# PA 39:0

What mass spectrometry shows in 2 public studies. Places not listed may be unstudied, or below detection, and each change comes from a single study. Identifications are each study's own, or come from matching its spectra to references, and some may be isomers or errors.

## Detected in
sciatic nerve (Mus musculus) — 2 studies
kidney (Mus musculus) — 1 study
retina (Mus musculus) — 1 study
blood plasma (Mus musculus) — 1 study